**DDAH2, Uncharacterized protein, Cavia porcellus**

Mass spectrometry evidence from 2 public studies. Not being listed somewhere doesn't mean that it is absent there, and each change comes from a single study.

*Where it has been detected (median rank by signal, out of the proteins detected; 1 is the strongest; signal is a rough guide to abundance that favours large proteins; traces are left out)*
* choroid  rank 370 of 6700 (1 study)
* cochlea  rank 310 of 1300 (1 study)
* retina  rank 760 of 6600 (1 study)
* sclera  rank 810 of 6100 (1 study)